(thale cress) hypothetical protein (At5g62340) in Arabidopsis thaliana

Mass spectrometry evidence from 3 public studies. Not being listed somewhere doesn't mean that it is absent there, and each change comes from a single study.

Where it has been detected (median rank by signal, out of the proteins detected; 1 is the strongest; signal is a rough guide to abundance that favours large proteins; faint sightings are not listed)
* root | no. 2000 of 7100 (2 studies, 1300 to 2800)

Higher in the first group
* roots of 11-day-old Arabidopsis thaliana seedlings; 10 mM KNO3 vs 1 mM KNO3, in Col-0 wild type: 1.7× (n=4)
* roots of 11-day-old Arabidopsis thaliana seedlings; 10 mM KNO3 vs 1 mM KNO3, in anac mutant: 1.8× (n=3)

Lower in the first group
* seedlings of Arabidopsis thaliana Col-0; 150 mM NaCl for 2 days vs untreated, in Col-0: 2× (n=3)
* seedlings of Arabidopsis thaliana bes1-D mutant; 150 mM NaCl for 2 days vs untreated, in bes1-D: 4.7× (n=3)